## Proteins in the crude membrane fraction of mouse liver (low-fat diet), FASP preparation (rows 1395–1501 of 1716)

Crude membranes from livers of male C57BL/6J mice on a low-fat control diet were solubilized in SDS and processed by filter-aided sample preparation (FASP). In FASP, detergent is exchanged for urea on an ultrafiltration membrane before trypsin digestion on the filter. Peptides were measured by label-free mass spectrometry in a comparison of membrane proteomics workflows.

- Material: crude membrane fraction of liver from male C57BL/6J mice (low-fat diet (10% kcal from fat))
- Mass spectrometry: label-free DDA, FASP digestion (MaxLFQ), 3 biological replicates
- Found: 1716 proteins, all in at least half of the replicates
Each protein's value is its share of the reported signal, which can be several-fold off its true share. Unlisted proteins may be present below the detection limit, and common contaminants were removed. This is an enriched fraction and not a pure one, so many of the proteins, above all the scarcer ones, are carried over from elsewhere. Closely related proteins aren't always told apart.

gene,share (ppm),seen_in,known_location
Auh,40,2/3,mitochondrion
Plin3,40,2/3,lipid droplet and endosome membrane
Hp1bp3,40,2/3,nucleus and chromosome
Rnpep,40,3/3,secreted
Q9CYS6,40,2/3,
Ahsa1,40,3/3,cytoplasm and cytosol
Mapk3,39,2/3,cytoplasm and nucleus
Cotl1,39,2/3,cytoplasm and cytoskeleton
Pdlim1,39,2/3,cytoplasm and cytoskeleton
Ruvbl2,39,3/3,nucleus and nucleoplasm
Ogfr,39,2/3,cytoplasm and nucleus
Scamp3,38,2/3,membrane
Dnaja2,38,3/3,membrane
Pafah2,38,2/3,cytoplasm and membrane
Mospd2,38,2/3,endoplasmic reticulum
Dync1i2,38,3/3,cytoplasm and cytoskeleton
Atp6v1e1,38,2/3,apical cell membrane and cytoplasmic vesicle
Otub1,38,2/3,cytoplasm
Dmac1,38,3/3,mitochondrion
Preb,38,2/3,endoplasmic reticulum and nucleus
Impdh2,37,2/3,cytoplasm and nucleus
Ppp1cb,37,2/3,cytoplasm and nucleus
Cnbp,37,2/3,nucleus and cytoplasm
Usp10,37,2/3,cytoplasm and nucleus
Aup1,37,3/3,endoplasmic reticulum and lipid droplet
Hagh,37,2/3,mitochondrion and cytoplasm
Cyp2c23,37,2/3,endoplasmic reticulum and microsome membrane
Ykt6,37,2/3,cytoplasm and cytosol
Mrps5,37,3/3,mitochondrion
Acsm3,36,2/3,mitochondrion
Cavin2,36,2/3,cytoplasm and cytosol
Tmem214,36,3/3,endoplasmic reticulum
Srrt,36,3/3,nucleus and nucleoplasm
Sh3bgrl,36,2/3,cytoplasm and cytosol
Chmp1b1,36,3/3,cytoplasm and cytosol
Apex1,36,3/3,nucleus and nucleolus
Gadd45gip1,36,2/3,mitochondrion and nucleus
Slc33a1,36,3/3,endoplasmic reticulum
Gjb1,36,3/3,cell membrane and cell junction
Macrod1,35,2/3,nucleus
Ptbp3,35,2/3,
Scarb2,35,2/3,lysosome
Emc10,35,2/3,secreted and endoplasmic reticulum
Sf3b2,35,3/3,nucleus
Slc25a42,35,3/3,mitochondrion
Dhcr24,35,3/3,endoplasmic reticulum and Golgi
Trim25,35,2/3,cytoplasm and stress granule
Ssbp1,35,2/3,mitochondrion
Uqcrh,34,3/3,mitochondrion
Naa25,34,3/3,cytoplasm
Txnrd2,34,2/3,mitochondrion
Sco1,34,2/3,mitochondrion
Larp1,34,2/3,cytoplasm and cytoplasmic granule
Ndufa8,33,2/3,mitochondrion
Cyfip1,33,2/3,cytoplasm and perinuclear region
Ap1m1,33,2/3,Golgi and cytoplasmic vesicle
Tpd52,33,2/3,
Ca14,33,2/3,membrane
Nploc4,32,2/3,cytoplasm and cytosol
Ap3b1,32,2/3,cytoplasmic vesicle and clathrin-coated vesicle membrane
Gphn,32,2/3,postsynaptic cell membrane and cell membrane
Snrnp70,32,2/3,nucleus and nucleoplasm
Acss3,32,2/3,mitochondrion
Pex19,32,2/3,cytoplasm and peroxisome
Col14a1,32,3/3,secreted and extracellular space
Gorasp2,32,3/3,Golgi and endoplasmic reticulum
Phpt1,31,2/3,cytoplasm
Serpinb6,31,3/3,cytoplasm
Gne,31,2/3,cytoplasm and cytosol
Lbr,31,2/3,nucleus and cytoplasm
Gfer,31,3/3,mitochondrion
Ighg2b,31,3/3,cell membrane and secreted
Apoa5,31,2/3,secreted and early endosome
Nipsnap2,31,2/3,mitochondrion and cytoplasm
Dera,31,2/3,cytoplasm and cytoplasmic granule
Stat5b,31,3/3,cytoplasm and nucleus
Pnpla8,30,2/3,endoplasmic reticulum and mitochondrion
Ncln,30,3/3,endoplasmic reticulum
Mrps9,30,3/3,mitochondrion
Hmgn5,29,2/3,nucleus
Sypl1,29,2/3,cytoplasmic vesicle membrane and melanosome
Strap,29,2/3,cytoplasm and nucleus
Psmd5,29,2/3,
Epb41,29,2/3,nucleus and cytoplasm
Atad1,29,2/3,mitochondrion and peroxisome
Zc3h15,28,2/3,cytoplasm and nucleus
Lmf1,28,2/3,endoplasmic reticulum
Jup,28,2/3,cell junction and adherens junction
Apoc4,28,2/3,secreted
Col6a1,28,3/3,secreted and extracellular space
Ist1,28,3/3,cytoplasmic vesicle and cytoplasm
Ap1s1,28,2/3,Golgi and cytoplasmic vesicle membrane
L3hypdh,28,2/3,
Nedd4,28,2/3,cytoplasm and nucleus
Q80WR5,28,2/3,nucleus
Sae1,28,2/3,nucleus
Cyp4v2,28,2/3,endoplasmic reticulum
Numa1,28,3/3,nucleus and nucleoplasm
Naxd,27,2/3,mitochondrion
Pcyt1a,27,2/3,cytoplasm and cytosol
Stau1,27,2/3,cytoplasm and rough endoplasmic reticulum
Ccdc51,27,2/3,mitochondrion
Emc2,27,2/3,endoplasmic reticulum
Ap2m1,27,2/3,cell membrane and membrane
Map2k3,27,3/3,
Asah1,27,2/3,lysosome and secreted
Vat1,27,2/3,cytoplasm and mitochondrion